Title: STARD10 (StAR related lipid transfer domain containing 10), Equus caballus

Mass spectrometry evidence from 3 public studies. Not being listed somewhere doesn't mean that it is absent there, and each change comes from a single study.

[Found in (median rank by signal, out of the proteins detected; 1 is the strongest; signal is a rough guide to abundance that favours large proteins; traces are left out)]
articular cartilage	no. 1400 of 3000 (1 study)
superficial digital flexor tendon	no. 2300 of 4600 (1 study)
common digital extensor tendon	no. 2300 of 3800 (1 study)
deep digital flexor tendon	no. 2500 of 3900 (1 study)
right atrium	no. 3100 of 4800 (1 study)
left atrium	no. 3100 of 4500 (1 study)
right ventricle	no. 3200 of 4600 (1 study)